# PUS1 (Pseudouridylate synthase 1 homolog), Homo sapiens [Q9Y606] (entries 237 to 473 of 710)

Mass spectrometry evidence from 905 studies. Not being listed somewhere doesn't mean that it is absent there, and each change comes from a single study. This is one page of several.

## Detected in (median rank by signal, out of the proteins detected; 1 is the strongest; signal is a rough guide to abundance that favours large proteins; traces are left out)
* A375R cells: rank 2100 of 5600 (1 study)
* HMC3 cells: rank 2500 of 8100 (2 studies, 2100 to 2900)
* HFFF-TERT fibroblasts (Homo sapiens with Vaccinia virus): rank 2300 of 6900 (2 studies, 2100 to 2600)
* pericytes (Homo sapiens with Severe acute respiratory syndrome coronavirus 2): rank 2300 of 6500 (1 study)
* BeWo b30 cells: rank 1800 of 4000 (1 study)
* NCI-H292 cells: rank 1300 of 2000 (1 study)
* colorectal tumor: rank 2000 of 5100 (4 studies, 1600 to 3100)
* UT-7 cells: rank 2200 of 5900 (1 study)
* 1321N1 cells: rank 2900 of 11000 (1 study)
* A549-ACE2 cells: rank 2100 of 5700 (3 studies, 2100 to 3200)
* dermal microvascular endothelial cells: rank 2300 of 6700 (2 studies, 2000 to 2600)
* induced neurons: rank 2500 of 7600 (3 studies, 2000 to 3400)
* neuroblastoma cells: rank 1800 of 3800 (1 study)
* WM239A cells: rank 2400 of 7200 (1 study)
* HCT116 cells: rank 2200 of 5700 (29 studies, middle half 1800 to 2500)
* SK-HEP-1 cells: rank 1700 of 3600 (1 study)
* ovarian tumor: rank 2500 of 7300 (3 studies, 2200 to 2700)
* VCaP cells: rank 2300 of 6300 (2 studies, 2200 to 2400)
* Huh7 cells: rank 2500 of 7400 (9 studies, middle half 2300 to 3100)
* diffuse intrinsic pontine glioma cells: rank 1800 of 3800 (1 study)
* A549-hACE2 cells (Homo sapiens with Severe acute respiratory syndrome coronavirus 2): rank 2400 of 6700 (1 study)
* Ewing sarcoma xenograft tumors (Homo sapiens with Mus musculus): rank 2200 of 5600 (1 study)
* T47D cells: rank 2200 of 5600 (5 studies, 1900 to 3700)
* U2OS cells: rank 2100 of 5200 (18 studies, middle half 1700 to 2200)
* JeKo-1 cells: rank 2200 of 5500 (1 study)
* A549 cells (Homo sapiens with Influenza A virus): rank 2400 of 7100 (4 studies, 1500 to 3500)
* kidney tubular epithelial cells: rank 2800 of 9200 (1 study)
* SCC61 cells: rank 1700 of 3300 (1 study)
* exocrine pancreas: rank 2400 of 6700 (1 study)
* Panc 10.05 cells: rank 2200 of 5500 (1 study)
* cultured breast cell line: rank 2400 of 6900 (1 study)
* conventional CD4+ T cells: rank 1600 of 3000 (1 study)
* fibroblasts (Homo sapiens with Murine respirovirus): rank 2500 of 7300 (1 study)
* GP2d cells: rank 2300 of 6200 (1 study)
* NCH82 cells: rank 1500 of 2600 (1 study)
* A549-hACE2 cells: rank 2400 of 6700 (1 study)
* cardiac organoids: rank 2100 of 5100 (2 studies, 1900 to 2300)
* LM3 cells: rank 2100 of 5300 (1 study)
* HaCaT cells (Homo sapiens with Human alphaherpesvirus 1): rank 2200 of 5800 (1 study)
* rectal cancer: rank 1900 of 4000 (1 study)
* HLE-B3 cells: rank 2000 of 4600 (1 study)
* BT12 cells: rank 1400 of 2400 (1 study)
* H4 neuroglioma cells: rank 1700 of 3500 (1 study)
* B-ALL cells: rank 1300 of 1800 (1 study)
* NUGC cells: rank 1400 of 2200 (1 study)
* SQ20B cells: rank 1700 of 3200 (1 study)
* SW1990 cells: rank 2500 of 7000 (1 study)
* DU145 cells: rank 2300 of 6200 (2 studies, 1900 to 2800)
* activated CD4+ T cells: rank 1800 of 3400 (1 study)
* MFM223 and MDA-MB-231 cells: rank 2500 of 6900 (1 study)
* SCC-25 cells: rank 1700 of 3300 (1 study)
* HFF-1 cells: rank 2500 of 7200 (2 studies, 2500 to 2600)
* OCI cells: rank 1600 of 2900 (1 study)
* HK-2 cells (Homo sapiens with Severe acute respiratory syndrome coronavirus 2): rank 2000 of 4300 (1 study)
* urothelial tumor cells: rank 1800 of 3700 (1 study)
* glioma stem cells: rank 2500 of 7000 (3 studies, 2100 to 5400)
* HEK293T cells (Homo sapiens with Severe acute respiratory syndrome coronavirus 2): rank 2200 of 5200 (1 study)
* T cells: rank 2000 of 4400 (5 studies, 1200 to 2400)
* neural stem cells: rank 2800 of 8400 (2 studies, 2600 to 2900)
* regulatory T cells: rank 1700 of 3100 (1 study)
* CD3+ T cells: rank 1700 of 3100 (1 study)
* CHP-212 cells: rank 1300 of 1900 (1 study)
* SH-SY5Y cells: rank 2700 of 8000 (10 studies, middle half 2200 to 3000)
* NCI-H660 cells: rank 3000 of 9500 (1 study)
* GSC456 glioblastoma stem cells: rank 2600 of 7000 (1 study)
* ES-2 cells: rank 2100 of 4800 (1 study)
* iPSC-derived macrophages: rank 2500 of 6400 (2 studies, 2300 to 2600)
* peripheral blood leukocytes: rank 2000 of 4100 (1 study)
* low-density neutrophils: rank 1800 of 3200 (1 study)
* kidney tubulointerstitium: rank 2500 of 6800 (1 study)
* OCI-Ly1 cells: rank 2700 of 7900 (1 study)
* BT-549 cells: rank 2600 of 7000 (3 studies, 1800 to 3600)
* HSC-6 cells: rank 1800 of 3200 (1 study)
* hepatocyte spheroids: rank 1700 of 3100 (1 study)
* Capan-2 cells: rank 2200 of 4900 (1 study)
* A1847 cells: rank 2100 of 4400 (1 study)
* cancer-associated fibroblasts: rank 2600 of 6700 (2 studies)
* COR-L24 cells: rank 2900 of 8500 (1 study)
* CaOV3 cells: rank 2200 of 5000 (1 study)
* SCaBER cells: rank 2300 of 5400 (1 study)
* adrenal gland: rank 2600 of 6900 (2 studies, 1700 to 3600)
* SeAx cells: rank 1900 of 3500 (1 study)
* NCI-H1975 cells: rank 2800 of 7900 (1 study)
* ACHN cells: rank 1900 of 3400 (1 study)
* OVCAR-3 cells: rank 3000 of 8700 (2 studies, 2600 to 3400)
* EBC-1 cells: rank 2300 of 5000 (2 studies, 1900 to 2600)
* OE33 cells: rank 2200 of 4600 (2 studies, 1600 to 2800)
* LNCaP cells: rank 2600 of 6300 (5 studies, 2100 to 3200)
* LN-229 cells: rank 1700 of 2900 (1 study)
* HCT-15 cells: rank 2500 of 5900 (2 studies, 1200 to 3800)
* EGI-1 cells: rank 2500 of 5800 (1 study)
* Ishikawa cells: rank 2700 of 6800 (1 study)
* NCI-H1568 cells: rank 2800 of 7200 (1 study)
* iPSC-derived endothelial cells: rank 2700 of 6700 (1 study)
* stem cell-derived islets: rank 2300 of 4700 (1 study)
* fibroblasts (Homo sapiens with human cytomegalovirus): rank 2700 of 6600 (1 study)
* pelvis bone marrow: rank 2400 of 5500 (1 study)
* SKOV3-IP1 cells: rank 2600 of 6300 (1 study)
* PC-3 cells: rank 2600 of 6400 (9 studies, middle half 2100 to 3500)
* primary hepatocytes: rank 2400 of 5400 (2 studies, 2200 to 2700)
* BT40 cells: rank 2300 of 4600 (1 study)
* SK-MEL-28 cells: rank 3500 of 11000 (1 study)
* A549 cells (Homo sapiens with Influenza B virus): rank 2400 of 5300 (1 study)
* intestinal organoid monolayers (Homo sapiens with microbial community): rank 2600 of 6300 (1 study)
* neural progenitor cells: rank 2800 of 7300 (3 studies, 2800 to 3800)
* DAOY cells: rank 2600 of 5900 (2 studies, 2400 to 2700)
* RD cells (Homo sapiens with Enterovirus A71): rank 1700 of 2600 (1 study)
* valve interstitial cells: rank 2900 of 7600 (1 study)
* osteoblasts: rank 2800 of 7100 (1 study)
* MelJuSo cells: rank 2400 of 5000 (2 studies, 2200 to 2500)
* esophagus: rank 2600 of 5900 (2 studies, 2400 to 2800)
* endothelial colony forming cells: rank 3100 of 8300 (1 study)
* SUM159PT cells: rank 2500 of 5600 (5 studies, 940 to 3900)
* VL-17A cells: rank 2600 of 6100 (1 study)
* SiHa cells (Homo sapiens with Human papillomavirus type 16): rank 2100 of 3900 (1 study)
* SaOS-2 cells: rank 2800 of 7000 (1 study)
* lung tumor: rank 2800 of 6600 (3 studies, 2400 to 2900)
* low-grade serous ovarian carcinoma cell lines: rank 2500 of 5500 (1 study)
* OVCAR-8 cells: rank 2700 of 6300 (2 studies, 2600 to 2800)
* HFFF2 cells: rank 2800 of 6700 (1 study)
* SCC13 cells: rank 2300 of 4400 (1 study)
* mesenchymal stem cells: rank 2800 of 6900 (2 studies, 2400 to 3300)
* HFFF-TERT fibroblasts (Homo sapiens with Human betaherpesvirus 5): rank 2900 of 7000 (2 studies, 2400 to 3400)
* metastatic pancreatic ductal adenocarcinoma tumor: rank 2900 of 7000 (1 study)
* Hs 578T cells: rank 2600 of 5600 (2 studies, 2500 to 2700)
* endometrium: rank 2200 of 4000 (1 study)
* trophoblast stem cells: rank 2500 of 5200 (2 studies, 2400 to 2600)
* intermediate monocytes: rank 2200 of 4100 (1 study)
* urothelial tumoroids: rank 2100 of 3800 (1 study)
* SW48 cells: rank 2000 of 3400 (1 study)
* NLF cells: rank 2100 of 3600 (1 study)
* iPSC-derived neurons: rank 2900 of 6900 (5 studies, 1600 to 4800)
* MO3.13 cells: rank 1900 of 3200 (1 study)
* ERα-CALUX cells: rank 2400 of 4700 (1 study)
* pancreatic cancer cell lines: rank 2100 of 3500 (1 study)
* HFF-1 cells (Homo sapiens with Human betaherpesvirus 5): rank 2500 of 5100 (1 study)
* EA.hy926 cells: rank 3100 of 7900 (2 studies, 2800 to 3400)
* AC16 cells: rank 2800 of 6500 (2 studies, 2300 to 3400)
* skeletal muscle myotubes: rank 2100 of 3600 (1 study)
* HPB-ALL cells: rank 2000 of 3200 (1 study)
* SK-OV-3 cells: rank 2500 of 4800 (3 studies, 1800 to 3200)
* ovarian carcinoma: rank 2400 of 4400 (1 study)
* nasal mucosa: rank 2300 of 4000 (1 study)
* Expi293F cells: rank 2100 of 3400 (1 study)
* pelvis: rank 2600 of 5400 (1 study)
* H9 embryonic stem cells: rank 2400 of 4600 (1 study)
* monocyte-derived macrophages: rank 2700 of 5900 (3 studies, 2400 to 3600)
* fibroblasts: rank 3000 of 7000 (4 studies, 2500 to 3800)
* colon goblet cells: rank 3000 of 6800 (1 study)
* IMR-32 cells: rank 2000 of 3200 (1 study)
* differentiated neural progenitor cells: rank 2800 of 5900 (1 study)
* transplanted colon organoids: rank 2500 of 4700 (1 study)
* glioblastoma cells: rank 3000 of 6800 (4 studies, 2200 to 5200)
* MDA-MB-468 cells: rank 3400 of 8800 (2 studies, 2900 to 3800)
* MDA-MB-231 cells: rank 2700 of 5700 (21 studies, middle half 2100 to 3200)
* OKF6/TERT1 cells: rank 2300 of 4100 (1 study)
* pancreatic islets: rank 2800 of 5800 (2 studies, 2400 to 3100)
* OV231 cells: rank 3100 of 7200 (1 study)
* breast tumor: rank 2400 of 4400 (6 studies, 1700 to 3300)
* HT-1080 cells: rank 3000 of 6600 (4 studies, 2500 to 3200)
* testis: rank 2800 of 5700 (1 study)
* MDA-MB-415 cells: rank 2300 of 4000 (1 study)
* vertebra: rank 2800 of 5700 (1 study)
* Hep3B2.1-7 cells: rank 3000 of 6600 (1 study)
* KURAMOCHI cells: rank 2600 of 5100 (1 study)
* SK-N-SH cells (Homo sapiens with Severe acute respiratory syndrome coronavirus 2): rank 2500 of 4600 (1 study)
* RH36 cells: rank 2400 of 4300 (1 study)
* DKFZ-BT40 cells: rank 2800 of 5600 (1 study)
* Purkinje cells: rank 2100 of 3400 (1 study)
* N/TERT keratinocytes: rank 2500 of 4700 (1 study)
* H1975 cells: rank 2000 of 3000 (1 study)
* placenta barrier model: rank 3100 of 7000 (1 study)
* iPSC-derived neuronal cells: rank 3200 of 7600 (1 study)
* LM2 cells: rank 3200 of 7400 (1 study)
* pancreatic stroma: rank 2700 of 5300 (1 study)
* exocrine pancreas parenchyma: rank 2900 of 5900 (1 study)
* dermal fibroblasts: rank 2900 of 6200 (4 studies, 2600 to 3200)
* H4 cells: rank 2700 of 5100 (1 study)
* keratinocytes: rank 2400 of 4200 (3 studies, 1500 to 3000)
* MRC-5 cells: rank 2600 of 4700 (2 studies, 2300 to 2900)
* HPNE cells: rank 2700 of 4900 (1 study)
* iPSC-derived myoblasts: rank 2900 of 5700 (1 study)
* HUVEC: rank 3300 of 7500 (4 studies, 2400 to 4000)
* MUTZ-3 cells: rank 2400 of 4200 (1 study)
* MRC-5 cells (Homo sapiens with Simian adenovirus Y25 with Severe acute respiratory syndrome coronavirus 2): rank 2900 of 5900 (1 study)
* skin organoid epidermis: rank 3200 of 7100 (1 study)
* CHME3 cells: rank 2300 of 3800 (1 study)
* skull: rank 2700 of 5100 (1 study)
* medulloblastoma: rank 3300 of 7700 (2 studies, 2900 to 3800)
* iPSC-derived midbrain progenitor cells: rank 3100 of 6700 (1 study)
* iPSC-derived dopaminergic neurons: rank 3600 of 8800 (1 study)
* 3D bone model: rank 2200 of 3300 (1 study)
* A431/CCKBR cells: rank 2300 of 3500 (1 study)
* skin: rank 2800 of 5000 (2 studies, 2700 to 2800)
* AGS cells: rank 3100 of 6500 (2 studies, 3000 to 3200)
* microglia: rank 3300 of 7200 (1 study)
* dermal lymphatic endothelial cells: rank 2700 of 4600 (1 study)
* skin tumor: rank 3200 of 6500 (1 study)
* MOLT-16 cells: rank 2300 of 3400 (1 study)
* limbal epithelial stem cells: rank 2500 of 4100 (1 study)
* H1299 cells: rank 3400 of 7300 (3 studies, 2500 to 3500)
* RCC4 cells: rank 3100 of 6300 (1 study)
* MD55A3 cells: rank 3500 of 7700 (1 study)
* jejunal enteroids: rank 3200 of 6700 (1 study)
* hepatocyte-like cells: rank 2300 of 3300 (1 study)
* brain microvascular endothelial cells: rank 2800 of 5100 (4 studies, 2600 to 3400)
* AC16 cells (Homo sapiens with Severe acute respiratory syndrome coronavirus 2): rank 2600 of 4400 (1 study)
* P12-ICHIKAWA cells: rank 2300 of 3300 (1 study)
* epidermis of skin equivalent: rank 2400 of 3700 (1 study)
* fibroblasts (Homo sapiens with Human betaherpesvirus 5): rank 3300 of 6900 (1 study)
* pancreatic tumor: rank 3600 of 8200 (2 studies, 3100 to 4100)
* DKFZ-BT66 cells: rank 3000 of 5700 (1 study)
* ALL-SIL cells: rank 2300 of 3300 (1 study)
* enteroids: rank 3200 of 6300 (1 study)
* pancreas: rank 2900 of 5400 (2 studies, 2600 to 3200)
* PNT1A cells: rank 2900 of 5300 (1 study)
* kidney cortex: rank 3100 of 6200 (1 study)
* CCRF-CEM cells: rank 2400 of 3600 (1 study)
* ovarian clear cell carcinoma cells: rank 3100 of 6100 (1 study)
* MM.1S cells: rank 3100 of 5900 (7 studies, 1400 to 3300)
* liver: rank 2800 of 4900 (11 studies, middle half 2300 to 3300)
* hepatocytes: rank 2800 of 4800 (2 studies, 2800 to 2900)
* PEO1 cells: rank 3200 of 6300 (1 study)
* lentoid bodies: rank 3800 of 8700 (1 study)
* skin fibroblasts: rank 3500 of 7300 (2 studies, 1700 to 5300)
* SK-MEL-2 cells: rank 3300 of 6600 (1 study)
* colon: rank 3100 of 5600 (2 studies, 2300 to 3800)
* umbilical vein endothelial cells: rank 3200 of 5900 (3 studies, 1500 to 3300)
* SNU-423 cells: rank 3400 of 6600 (1 study)
* HBEC3-KT cells: rank 2800 of 4600 (1 study)
* lung: rank 3500 of 7300 (4 studies, 2200 to 4100)
* U251 cells: rank 3400 of 6600 (2 studies, 3200 to 3600)
* OV81.2 cells: rank 3500 of 7200 (1 study)
* A549-ACE2 cells (Homo sapiens with Severe acute respiratory syndrome-related coronavirus): rank 3200 of 5700 (1 study)
* mesangial cells: rank 3500 of 6800 (1 study)
* AsPC-1 cells: rank 3100 of 5300 (2 studies, 2000 to 4200)
* colon mucosa: rank 2900 of 4600 (2 studies, 2800 to 3000)